## Ferredoxin-NADP+ reductase (fpr), Rhizobium favelukesii

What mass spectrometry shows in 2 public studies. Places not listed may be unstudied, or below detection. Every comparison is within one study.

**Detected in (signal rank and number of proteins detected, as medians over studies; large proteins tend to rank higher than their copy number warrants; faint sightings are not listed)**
- cultured cells [no. 780 of 3300 (1 study)]

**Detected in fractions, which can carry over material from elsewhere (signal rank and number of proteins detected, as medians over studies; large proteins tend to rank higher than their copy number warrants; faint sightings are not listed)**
- cultured cells, membranes [no. 200 of 2800 (1 study)]
- cultured cells, cytosol [no. 390 of 1800 (1 study)]